**TCDM_06069 (Peptidase M20/M25/M40), Trypanosoma cruzi [V5BHA2]**

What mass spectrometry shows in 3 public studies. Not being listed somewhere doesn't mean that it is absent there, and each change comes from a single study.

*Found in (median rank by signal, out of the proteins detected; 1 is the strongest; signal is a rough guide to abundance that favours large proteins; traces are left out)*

cultured cells [no. 39 of 3200 (3 studies, 23 to 590)]

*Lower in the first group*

Trypanosoma cruzi Sylvio X10 metacyclic trypomastigotes purified from culture vs Trypanosoma cruzi Sylvio X10 epimastigotes from axenic culture; metacyclic trypomastigotes vs epimastigotes: 1.4-fold (n=4)
Trypanosoma cruzi Sylvio X10 amastigotes purified from infected H9-C2 cardiomyocyte cultures vs Trypanosoma cruzi Sylvio X10 epimastigotes from axenic culture; amastigotes vs epimastigotes: 29-fold (n=4)
Trypanosoma cruzi Sylvio X10 cell culture-derived trypomastigotes from infected H9-C2 cardiomyocyte cultures vs Trypanosoma cruzi Sylvio X10 epimastigotes from axenic culture; cell-derived trypomastigotes vs epimastigotes: 6.3-fold (n=4)